Gallus gallus MMGT1 (Membrane magnesium transporter)

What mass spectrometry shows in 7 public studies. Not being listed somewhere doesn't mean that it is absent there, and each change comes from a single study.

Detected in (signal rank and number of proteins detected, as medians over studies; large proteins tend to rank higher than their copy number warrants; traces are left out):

- midbrain: no. 2600 of 5800 (1 study)
- chondrogenic micromass culture: no. 3200 of 5900 (1 study)
- DT40 cells: no. 3300 of 5100 (2 studies, 2400 to 4200)
- brain: no. 3800 of 6300 (1 study)
- liver: no. 3700 of 5300 (1 study)

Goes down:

- day 15 vs day 1 of chondrogenic culture — chondrogenic micromass cultures from chicken embryonic limb bud chondroprogenitor cells — 1.7x (n=3)
- day 6 vs day 1 of chondrogenic culture — chondrogenic micromass cultures from chicken embryonic limb bud chondroprogenitor cells — 3.9x (n=3)

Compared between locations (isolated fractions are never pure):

- migrasomes (collagen) vs cell body — Gallus gallus embryo cells — 2.9x higher (n=3)